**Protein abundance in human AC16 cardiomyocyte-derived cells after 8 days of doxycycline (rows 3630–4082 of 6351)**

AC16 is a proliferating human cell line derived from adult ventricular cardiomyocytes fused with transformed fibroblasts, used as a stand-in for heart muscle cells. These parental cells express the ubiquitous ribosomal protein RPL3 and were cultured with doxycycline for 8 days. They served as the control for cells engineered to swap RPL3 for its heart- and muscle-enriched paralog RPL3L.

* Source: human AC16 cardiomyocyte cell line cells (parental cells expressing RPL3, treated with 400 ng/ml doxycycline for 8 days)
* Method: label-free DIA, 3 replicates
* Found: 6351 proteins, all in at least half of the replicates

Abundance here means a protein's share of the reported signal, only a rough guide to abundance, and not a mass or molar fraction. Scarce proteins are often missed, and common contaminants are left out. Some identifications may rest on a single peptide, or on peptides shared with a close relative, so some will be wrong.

Gene	Protein	Abundance (ppm)
DDX51	ATP-dependent RNA helicase DDX51	28
ANAPC4	Anaphase-promoting complex subunit 4	28
CBL	E3 ubiquitin-protein ligase CBL	28
QTRT1	Queuine tRNA-ribosyltransferase catalytic subunit 1	28
SP3	Transcription factor Sp3	28
NUSAP1	Nucleolar and spindle-associated protein 1	28
RABEP2	Rab GTPase-binding effector protein 2	28
GSTZ1	Maleylacetoacetate isomerase	28
SLC12A2	Solute carrier family 12 member 2	28
HAUS6	HAUS augmin-like complex subunit 6	28
INTS3	Integrator complex subunit 3	28
DHPS	Deoxyhypusine synthase	28
MICA	MHC class I polypeptide-related sequence A	28
SPECC1	Cytospin-B	28
CMC4	Cx9C motif-containing protein 4	28
SRPK2	SRSF protein kinase 2	28
SLC39A1	Zinc transporter ZIP1	28
RINT1	RAD50-interacting protein 1	28
STRN4	Striatin-4	28
PYCARD	Apoptosis-associated speck-like protein containing a CARD	28
MAP3K7CL	MAP3K7 C-terminal-like protein	28
FDXR	NADPH:adrenodoxin oxidoreductase, mitochondrial	28
BUB1B	Mitotic checkpoint serine/threonine-protein kinase BUB1 beta	28
STIM1	Stromal interaction molecule 1	28
RAB9A	Ras-related protein Rab-9A	28
PCYT2	Ethanolamine-phosphate cytidylyltransferase	28
SNX8	Sorting nexin-8	28
MVB12A	Multivesicular body subunit 12A	28
NCAPH2	Condensin-2 complex subunit H2	28
ELMO2	Engulfment and cell motility protein 2	28
KDM2A	Lysine-specific demethylase 2A	28
MRPL53	Large ribosomal subunit protein mL53	28
RGS10	Regulator of G-protein signaling 10	28
CDKAL1	Threonylcarbamoyladenosine tRNA methylthiotransferase	28
ASPSCR1	Tether containing UBX domain for GLUT4	28
ARK2N	Protein ARK2N	28
ATXN7L3B	Ataxin-7-like protein 3B	28
POLR3C	DNA-directed RNA polymerase III subunit RPC3	28
IRF3	Interferon regulatory factor 3	28
NCOR2	Nuclear receptor corepressor 2	28
WRNIP1	ATPase WRNIP1	28
FAM184A	Protein FAM184A	28
HAUS4	HAUS augmin-like complex subunit 4	28
TAP1	Antigen peptide transporter 1	28
SNX4	Sorting nexin-4	28
CCDC93	Coiled-coil domain-containing protein 93	28
TFB2M	Dimethyladenosine transferase 2, mitochondrial	28
RUNX2	Runt-related transcription factor 2	28
HECTD3	E3 ubiquitin-protein ligase HECTD3	28
RSRC2	Arginine/serine-rich coiled-coil protein 2	28
RCC1L	RCC1-like G exchanging factor-like protein	28
RHOB	Rho-related GTP-binding protein RhoB	28
SERINC1	Serine incorporator 1	28
CASP3	Caspase-3	28
PPP2R1B	Serine/threonine-protein phosphatase 2A 65 kDa regulatory subunit A beta isoform	27
MAPKAPK2	MAP kinase-activated protein kinase 2	27
OPA3	Optic atrophy 3 protein	27
GALE	UDP-glucose 4-epimerase	27
DBR1	Lariat debranching enzyme	27
MASTL	Serine/threonine-protein kinase greatwall	27
TMF1	TATA element modulatory factor	27
DIS3L2	DIS3-like exonuclease 2	27
ANKLE2	Ankyrin repeat and LEM domain-containing protein 2	27
FHL3	Four and a half LIM domains protein 3	27
PANK4	4'-phosphopantetheine phosphatase	27
INF2	Inverted formin-2	27
SLC33A1	Acetyl-coenzyme A transporter 1	27
ASDURF	ASNSD1 upstream open reading frame protein	27
AACS	Acetoacetyl-CoA synthetase	27
SLC7A6OS	Probable RNA polymerase II nuclear localization protein SLC7A6OS	27
ASCC3	Activating signal cointegrator 1 complex subunit 3	27
NFATC2IP	NFATC2-interacting protein	27
RNASEH2C	Ribonuclease H2 subunit C	27
RBM7	RNA-binding protein 7	27
NEDD4L	E3 ubiquitin-protein ligase NEDD4-like	27
EDC3	Enhancer of mRNA-decapping protein 3	27
PDXP	Chronophin	27
NAA40	N-alpha-acetyltransferase 40	27
GTF3C5	General transcription factor 3C polypeptide 5	27
ALG1	Chitobiosyldiphosphodolichol beta-mannosyltransferase	27
WAPL	Wings apart-like protein homolog	27
BACC1	BPTF-associated chromatin complex component 1	27
KNTC1	Kinetochore-associated protein 1	27
DPY19L1	Protein C-mannosyl-transferase DPY19L1	27
HTRA2	Serine protease HTRA2, mitochondrial	27
SGPL1	Sphingosine-1-phosphate lyase 1	27
TSC22D2	TSC22 domain family protein 2	27
RAF1	RAF proto-oncogene serine/threonine-protein kinase	27
TTPAL	Alpha-tocopherol transfer protein-like	27
SMARCD1	SWI/SNF-related matrix-associated actin-dependent regulator of chromatin subfamily D member 1	27
ZFP91	E3 ubiquitin-protein ligase ZFP91	27
YTHDF1	YTH domain-containing family protein 1	27
ARHGEF10	Rho guanine nucleotide exchange factor 10	27
EXOC5	Exocyst complex component 5	27
SKIC2	Superkiller complex protein 2	27
PCID2	PCI domain-containing protein 2	27
ICMT	Protein-S-isoprenylcysteine O-methyltransferase	27
VPS37B	Vacuolar protein sorting-associated protein 37B	27
RND3	Rho-related GTP-binding protein RhoE	27
GOLM2	Protein GOLM2	27
ZFYVE16	Zinc finger FYVE domain-containing protein 16	27
SDAD1	Protein SDA1 homolog	27
MRPS21	Small ribosomal subunit protein bS21m	27
MNAT1	CDK-activating kinase assembly factor MAT1	27
WDR11	WD repeat-containing protein 11	27
LAGE3	EKC/KEOPS complex subunit LAGE3	26
QNG1	Queuosine 5'-phosphate N-glycosylase/hydrolase	26
POGLUT1	Protein O-glucosyltransferase 1	26
PDK1	[Pyruvate dehydrogenase (acetyl-transferring)] kinase isozyme 1, mitochondrial	26
URB1	Nucleolar pre-ribosomal-associated protein 1	26
PDCL	Phosducin-like protein	26
SEL1L	Protein sel-1 homolog 1	26
BCL7B	B-cell CLL/lymphoma 7 protein family member B	26
QRSL1	Glutamyl-tRNA(Gln) amidotransferase subunit A, mitochondrial	26
FAM111A	Serine protease FAM111A	26
RBM26	RNA-binding protein 26	26
MLH1	DNA mismatch repair protein Mlh1	26
SPATS2	Spermatogenesis-associated serine-rich protein 2	26
ALG3	Dol-P-Man:Man(5)GlcNAc(2)-PP-Dol alpha-1,3-mannosyltransferase	26
EARS2	Nondiscriminating glutamyl-tRNA synthetase EARS2, mitochondrial	26
GTF2H4	General transcription factor IIH subunit 4	26
MED16	Mediator of RNA polymerase II transcription subunit 16	26
INTS13	Integrator complex subunit 13	26
PI4KB	Phosphatidylinositol 4-kinase beta	26
CD99L2	CD99 antigen-like protein 2	26
MCAT	Malonyl-CoA-acyl carrier protein transacylase, mitochondrial	26
WDR46	WD repeat-containing protein 46	26
VPS16	Vacuolar protein sorting-associated protein 16 homolog	26
DNAJC21	DnaJ homolog subfamily C member 21	26
SCOC	Short coiled-coil protein	26
NDFIP1	NEDD4 family-interacting protein 1	26
UNC119B	Protein unc-119 homolog B	26
TSEN15	tRNA-splicing endonuclease subunit Sen15	26
VPS26C	Vacuolar protein sorting-associated protein 26C	26
SUZ12	Polycomb protein SUZ12	26
PKN1	Serine/threonine-protein kinase N1	26
CEP97	Centrosomal protein of 97 kDa	26
USP48	Ubiquitin carboxyl-terminal hydrolase 48	26
MICAL2	[F-actin]-monooxygenase MICAL2	26
SYNJ2	Synaptojanin-2	26
UBE2L6	Ubiquitin/ISG15-conjugating enzyme E2 L6	26
RXRB	Retinoic acid receptor RXR-beta	26
ERGIC2	Endoplasmic reticulum-Golgi intermediate compartment protein 2	26
AKT1	RAC-alpha serine/threonine-protein kinase	26
USP22	Ubiquitin carboxyl-terminal hydrolase 22	26
ZGPAT	Zinc finger CCCH-type with G patch domain-containing protein	26
MYO9B	Unconventional myosin-IXb	26
MARK3	MAP/microtubule affinity-regulating kinase 3	26
ATG7	Ubiquitin-like modifier-activating enzyme ATG7	26
MFGE8	Lactadherin	26
RAD51AP1	RAD51-associated protein 1	26
ADGRE5	Adhesion G protein-coupled receptor E5	26
SLBP	Histone RNA hairpin-binding protein	26
GPALPP1	GPALPP motifs-containing protein 1	25
ANKMY2	Ankyrin repeat and MYND domain-containing protein 2	25
BCL10	B-cell lymphoma/leukemia 10	25
ANAPC2	Anaphase-promoting complex subunit 2	25
SIL1	Nucleotide exchange factor SIL1	25
KIF3B	Kinesin-like protein KIF3B	25
HMMR	Hyaluronan mediated motility receptor	25
MZT2B	Mitotic-spindle organizing protein 2B	25
NVL	Nuclear valosin-containing protein-like	25
NDUFS5	NADH dehydrogenase [ubiquinone] iron-sulfur protein 5	25
VPS72	Vacuolar protein sorting-associated protein 72 homolog	25
CPD	Carboxypeptidase D	25
ZZEF1	Zinc finger ZZ-type and EF-hand domain-containing protein 1	25
YRDC	Threonylcarbamoyl-AMP synthase	25
BRAT1	Integrator complex assembly factor BRAT1	25
POLR2I	DNA-directed RNA polymerase II subunit RPB9	25
CNOT3	CCR4-NOT transcription complex subunit 3	25
GNAQ	Guanine nucleotide-binding protein G(q) subunit alpha	25
TBC1D10A	TBC1 domain family member 10A	25
DHRS7B	Dehydrogenase/reductase SDR family member 7B	25
POM121C	Nuclear envelope pore membrane protein POM 121C	25
ANO6	Anoctamin-6	25
MRPL28	Large ribosomal subunit protein bL28m	25
ZNF622	Cytoplasmic 60S subunit biogenesis factor ZNF622	25
NT5DC2	5'-nucleotidase domain-containing protein 2	25
RPRD2	Regulation of nuclear pre-mRNA domain-containing protein 2	25
ARFGAP2	ADP-ribosylation factor GTPase-activating protein 2	25
WASH6P	WAS protein family homolog 6	25
MED27	Mediator of RNA polymerase II transcription subunit 27	25
GOLGA7	Golgin subfamily A member 7	25
FAM177A1	Protein FAM177A1	25
PPIP5K2	Inositol hexakisphosphate and diphosphoinositol-pentakisphosphate kinase 2	25
ZMYND8	MYND-type zinc finger-containing chromatin reader ZMYND8	25
EGLN1	Egl nine homolog 1	25
MME	Neprilysin	25
PCGF2	Polycomb group RING finger protein 2	25
ERLEC1	Endoplasmic reticulum lectin 1	25
SETD3	Actin-histidine N-methyltransferase	25
VPS35L	VPS35 endosomal protein-sorting factor-like	25
CCDC59	Thyroid transcription factor 1-associated protein 26	25
MARK2	Serine/threonine-protein kinase MARK2	25
UBR7	Putative E3 ubiquitin-protein ligase UBR7	25
BTAF1	TATA-binding protein-associated factor 172	25
EIF2D	Eukaryotic translation initiation factor 2D	25
ASL	Argininosuccinate lyase	25
THYN1	Thymocyte nuclear protein 1	25
POP7	Ribonuclease P protein subunit p20	25
ERAL1	GTPase Era, mitochondrial	25
CHMP6	Charged multivesicular body protein 6	25
TBC1D24	TBC1 domain family member 24	25
TAF6	Transcription initiation factor TFIID subunit 6	25
PURA	Transcriptional activator protein Pur-alpha	25
INO80C	INO80 complex subunit C	25
CCDC137	Coiled-coil domain-containing protein 137	25
VPS18	Vacuolar protein sorting-associated protein 18 homolog	25
RBIS	Ribosomal biogenesis factor	25
ATG5	Autophagy protein 5	25
ARID2	AT-rich interactive domain-containing protein 2	25
POLR1A	DNA-directed RNA polymerase I subunit RPA1	25
TRIM11	E3 ubiquitin-protein ligase TRIM11	24
CDC42EP4	Cdc42 effector protein 4	24
HEBP2	Heme-binding protein 2	24
ERCC3	General transcription and DNA repair factor IIH helicase/translocase subunit XPB	24
CRAT	Carnitine O-acetyltransferase	24
LEPROT	Leptin receptor gene-related protein	24
AMFR	E3 ubiquitin-protein ligase AMFR	24
GTSE1	G2 and S phase-expressed protein 1	24
ISCU	Iron-sulfur cluster assembly enzyme ISCU	24
NT5C3A	Cytosolic 5'-nucleotidase 3A	24
ASF1A	Histone chaperone ASF1A	24
ACYP1	Acylphosphatase-1	24
APH1A	Gamma-secretase subunit APH-1A	24
REPS1	RalBP1-associated Eps domain-containing protein 1	24
MFSD1	Lysosomal dipeptide transporter MFSD1	24
GPHN	Gephyrin	24
UTP11	Probable U3 small nucleolar RNA-associated protein 11	24
MIER1	Mesoderm induction early response protein 1	24
RRP8	Ribosomal RNA-processing protein 8	24
RAB11FIP5	Rab11 family-interacting protein 5	24
ALG2	Alpha-1,3/1,6-mannosyltransferase ALG2	24
PHF3	PHD finger protein 3	24
TAB1	TGF-beta-activated kinase 1 and MAP3K7-binding protein 1	24
SLC44A1	Choline transporter-like protein 1	24
CERS5	Ceramide synthase 5	24
CYHR1		24
NUDT2	Bis(5'-nucleosyl)-tetraphosphatase [asymmetrical]	24
OCRL	Inositol polyphosphate 5-phosphatase OCRL	24
WDR4	tRNA (guanine-N(7)-)-methyltransferase non-catalytic subunit WDR4	24
C6orf47	Uncharacterized protein C6orf47	24
UPP1	Uridine phosphorylase 1	24
GPT2	Alanine aminotransferase 2	24
PLS1	Plastin-1	24
TMEM208	Transmembrane protein 208	24
SURF2	Surfeit locus protein 2	24
HSF1	Heat shock factor protein 1	24
PPP3CB	Serine/threonine-protein phosphatase 2B catalytic subunit beta isoform	24
COA4	Cytochrome c oxidase assembly factor 4 homolog, mitochondrial	24
ERCC1	DNA excision repair protein ERCC-1	24
C1GALT1C1	C1GALT1-specific chaperone 1	24
POLD3	DNA polymerase delta subunit 3	24
NISCH	Nischarin	24
RPS19BP1	Active regulator of SIRT1	24
NME7	Nucleoside diphosphate kinase homolog 7	24
GINS1	DNA replication complex GINS protein PSF1	24
RHBDD2	Rhomboid domain-containing protein 2	24
TIMMDC1	Complex I assembly factor TIMMDC1, mitochondrial	24
FOSL1	Fos-related antigen 1	24
VEZF1	Vascular endothelial zinc finger 1	24
LMBR1/LMBR1L	Limb region 1 protein homolog	24
POLR1B	DNA-directed RNA polymerase I subunit RPA2	24
GALNS	N-acetylgalactosamine-6-sulfatase	24
TBPL1	TATA box-binding protein-like 1	24
BCKDHA	2-oxoisovalerate dehydrogenase subunit alpha, mitochondrial	24
SENP3	Sentrin-specific protease 3	24
TTI1	TELO2-interacting protein 1 homolog	24
CASP8	Caspase-8	24
HAUS7	HAUS augmin-like complex subunit 7	24
ASAP2	Arf-GAP with SH3 domain, ANK repeat and PH domain-containing protein 2	24
FASTKD5	FAST kinase domain-containing protein 5, mitochondrial	24
ZC3H7B	Zinc finger CCCH domain-containing protein 7B	24
SMG8	Nonsense-mediated mRNA decay factor SMG8	24
EHBP1L1	EH domain-binding protein 1-like protein 1	24
GCC2	GRIP and coiled-coil domain-containing protein 2	24
PCBD1	Pterin-4-alpha-carbinolamine dehydratase	24
C2orf49	Ashwin	24
MAP3K7	Mitogen-activated protein kinase kinase kinase 7	24
CNOT7	CCR4-NOT transcription complex subunit 7	24
EEFSEC	Selenocysteine-specific elongation factor	24
CFAP91	Cilia- and flagella-associated protein 91	24
TM9SF1	Transmembrane 9 superfamily member 1	24
F11R	Junctional adhesion molecule A	24
TNPO2	Transportin-2	24
TFIP11	Tuftelin-interacting protein 11	23
HSPB6	Heat shock protein beta-6	23
DMAP1	DNA methyltransferase 1-associated protein 1	23
HIKESHI	Protein Hikeshi	23
MED14	Mediator of RNA polymerase II transcription subunit 14	23
UFSP2	Ufm1-specific protease 2	23
CCDC117	Coiled-coil domain-containing protein 117	23
HSDL1	Inactive hydroxysteroid dehydrogenase-like protein 1	23
EYA3	Protein phosphatase EYA3	23
DNAJC5	DnaJ homolog subfamily C member 5	23
DERPC	Decreased expression in renal and prostate cancer protein	23
SSBP3-AS1	Putative uncharacterized protein SSBP3-AS1	23
GGCX	Vitamin K-dependent gamma-carboxylase	23
SPOUT1	28S rRNA (uridine-N(3))-methyltransferase	23
BAZ1A	Bromodomain adjacent to zinc finger domain protein 1A	23
VIRMA	Protein virilizer homolog	23
CGAS	Cyclic GMP-AMP synthase	23
TUSC3	Dolichyl-diphosphooligosaccharide--protein glycosyltransferase subunit TUSC3	23
SCO2	Protein SCO2 homolog, mitochondrial	23
TBC1D9B	TBC1 domain family member 9B	23
MED4	Mediator of RNA polymerase II transcription subunit 4	23
SLC35F2	Solute carrier family 35 member F2	23
STX16	Syntaxin-16	23
HAX1	HCLS1-associated protein X-1	23
CDCA3	Cell division cycle-associated protein 3	23
WDR45B	WD repeat domain phosphoinositide-interacting protein 3	23
MRPS12	Small ribosomal subunit protein uS12m	23
SMPD1	Sphingomyelin phosphodiesterase	23
PHACTR4	Phosphatase and actin regulator 4	23
IRF2BP2	Interferon regulatory factor 2-binding protein 2	23
GALNT7	N-acetylgalactosaminyltransferase 7	23
SLC67A1	Solute carrier family 67 member A1	23
WWP2	NEDD4-like E3 ubiquitin-protein ligase WWP2	23
TFCP2	Alpha-globin transcription factor CP2	23
MED6	Mediator of RNA polymerase II transcription subunit 6	23
MCCC2	Methylcrotonoyl-CoA carboxylase beta chain, mitochondrial	23
SMIM15	Small integral membrane protein 15	23
PARN	Poly(A)-specific ribonuclease PARN	23
ASB1	Ankyrin repeat and SOCS box protein 1	23
EI24	Etoposide-induced protein 2.4 homolog	23
RBM12B	RNA-binding protein 12B	23
PIP4K2B	Phosphatidylinositol 5-phosphate 4-kinase type-2 beta	23
SFSWAP	Splicing factor, suppressor of white-apricot homolog	23
LPXN	Leupaxin	23
RYBP	RING1 and YY1-binding protein	23
GIT1	ARF GTPase-activating protein GIT1	23
RPS6KA1	Ribosomal protein S6 kinase alpha-1	23
UPF3B	Regulator of nonsense transcripts 3B	23
SCAMP1	Secretory carrier-associated membrane protein 1	23
AGTRAP	Type-1 angiotensin II receptor-associated protein	23
BCKDK	Branched-chain alpha-ketoacid dehydrogenase kinase	23
BNIP3L	BCL2/adenovirus E1B 19 kDa protein-interacting protein 3-like	23
UBE2J1	Ubiquitin-conjugating enzyme E2 J1	23
SCAF8	SR-related and CTD-associated factor 8	23
OSBPL6	Oxysterol-binding protein-related protein 6	23
KIF13B	Kinesin-like protein KIF13B	23
SCAMP2	Secretory carrier-associated membrane protein 2	23
HMBS	Porphobilinogen deaminase	23
EMILIN1	EMILIN-1	23
FBXO22	F-box only protein 22	23
APIP	Methylthioribulose-1-phosphate dehydratase	23
VIPAS39	Spermatogenesis-defective protein 39 homolog	23
BRD8	Bromodomain-containing protein 8	23
UBAP1	Ubiquitin-associated protein 1	23
MPC2	Mitochondrial pyruvate carrier 2	23
TRAPPC4	Trafficking protein particle complex subunit 4	23
DDX52	Probable ATP-dependent RNA helicase DDX52	23
SNX15	Sorting nexin-15	23
UBL3	Ubiquitin-like protein 3	23
G6PC3	Glucose-6-phosphatase 3	23
SLC4A7	Sodium bicarbonate cotransporter 3	23
SELENOT	Thioredoxin reductase-like selenoprotein T	23
STXBP3	Syntaxin-binding protein 3	23
ACOX3	Peroxisomal acyl-coenzyme A oxidase 3	22
MRPS30	Large ribosomal subunit protein mL65	22
CDCA7L	Cell division cycle-associated 7-like protein	22
CRELD2	Protein disulfide isomerase CRELD2	22
SLX9	Ribosome biogenesis protein SLX9 homolog	22
ANKZF1	tRNA endonuclease ANKZF1	22
KIRREL1	Kin of IRRE-like protein 1	22
NUDT9	ADP-ribose pyrophosphatase, mitochondrial	22
SPAG7	Sperm-associated antigen 7	22
DNAAF10	Dynein axonemal assembly factor 10	22
DDX10	Probable ATP-dependent RNA helicase DDX10	22
FBN1	Fibrillin-1	22
JUN	Transcription factor Jun	22
RIOX2	Ribosomal oxygenase 2	22
UBE2Q1	Ubiquitin-conjugating enzyme E2 Q1	22
SPG21	Maspardin	22
SYS1	Protein SYS1 homolog	22
EHMT1	Histone-lysine N-methyltransferase EHMT1	22
TRADD	Tumor necrosis factor receptor type 1-associated DEATH domain protein	22
SDE2	Splicing regulator SDE2	22
GTF3C2	General transcription factor 3C polypeptide 2	22
MECP2	Methyl-CpG-binding protein 2	22
MT-CO1	Cytochrome c oxidase subunit 1	22
HDDC2	5'-deoxynucleotidase HDDC2	22
GGA2	ADP-ribosylation factor-binding protein GGA2	22
QTRT2	Queuine tRNA-ribosyltransferase accessory subunit 2	22
ITM2C	Integral membrane protein 2C	22
NDUFAF4	NADH dehydrogenase [ubiquinone] 1 alpha subcomplex assembly factor 4	22
VTI1B	Vesicle transport through interaction with t-SNAREs homolog 1B	22
B4GALT1	Beta-1,4-galactosyltransferase 1	22
EXOC1	Exocyst complex component 1	22
INTS7	Integrator complex subunit 7	22
GREM1	Gremlin-1	22
RHOT1	Mitochondrial Rho GTPase 1	22
SMARCA2	SWI/SNF-related matrix-associated actin-dependent regulator of chromatin subfamily A member 2	22
ARL6IP4	ADP-ribosylation factor-like protein 6-interacting protein 4	22
USP8	Ubiquitin carboxyl-terminal hydrolase 8	22
SNIP1	Smad nuclear-interacting protein 1	22
BLMH	Bleomycin hydrolase	22
GMPR2	GMP reductase 2	22
FOXK1	Forkhead box protein K1	22
HPF1	Histone PARylation factor 1	22
ZCCHC17	Zinc finger CCHC domain-containing protein 17	22
ACSS2	Acetyl-coenzyme A synthetase, cytoplasmic	22
DIP2B	Disco-interacting protein 2 homolog B	22
MED30	Mediator of RNA polymerase II transcription subunit 30	22
CTSL	Procathepsin L	22
TMEM192	Transmembrane protein 192	22
WFS1	Wolframin	22
ZC3H4	Zinc finger CCCH domain-containing protein 4	22
RBMS3	RNA-binding motif, single-stranded-interacting protein 3	22
FN3KRP	Ketosamine-3-kinase	22
PHF14	PHD finger protein 14	22
ESS2	Splicing factor ESS-2 homolog	22
INTS5	Integrator complex subunit 5	22
PEX11B	Peroxisomal membrane protein 11B	22
CCZ1/CCZ1B	Vacuolar fusion protein CCZ1 homolog	22
ASB3	Ankyrin repeat and SOCS box protein 3	22
CASP2	Caspase-2	22
KATNA1	Katanin p60 ATPase-containing subunit A1	22
RABEPK	Rab9 effector protein with kelch motifs	22
ZFAND2B	AN1-type zinc finger protein 2B	22
ASS1	Argininosuccinate synthase	22
ACBD5	Acyl-CoA-binding domain-containing protein 5	22
SLU7	Pre-mRNA-splicing factor SLU7	22
TMEM179B	Transmembrane protein 179B	22
MAPK7	Mitogen-activated protein kinase 7	22
ABCC1	Multidrug resistance-associated protein 1	22
MRPS18C	Small ribosomal subunit protein bS18m	22
LRSAM1	E3 ubiquitin-protein ligase LRSAM1	22
UBASH3B	Ubiquitin-associated and SH3 domain-containing protein B	22
SRBD1	S1 RNA-binding domain-containing protein 1	22
PRKAB2	5'-AMP-activated protein kinase subunit beta-2	22
UBE3A	Ubiquitin-protein ligase E3A	22
MTR	Methionine synthase	21
WIZ	Protein Wiz	21
CAV2	Caveolin-2	21
ARRB2	Beta-arrestin-2	21
ARHGAP5	Rho GTPase-activating protein 5	21
WASL	Actin nucleation-promoting factor WASL	21
SCNM1	Sodium channel modifier 1	21
CHD1	Chromodomain-helicase-DNA-binding protein 1	21
NSMCE2	E3 SUMO-protein ligase NSE2	21
CLASP2	CLIP-associating protein 2	21
DHODH	Dihydroorotate dehydrogenase (quinone), mitochondrial	21
SRFBP1	Serum response factor-binding protein 1	21
SKA3	Spindle and kinetochore-associated protein 3	21
PPAN	Suppressor of SWI4 1 homolog	21
LYSMD2	LysM and putative peptidoglycan-binding domain-containing protein 2	21
NBN	Nibrin	21
POLR2L	DNA-directed RNA polymerases I, II, and III subunit RPABC5	21
CDS2	Phosphatidate cytidylyltransferase 2	21
FOSL2	Fos-related antigen 2	21
HOMER3	Homer protein homolog 3	21
ITGA11	Integrin alpha-11	21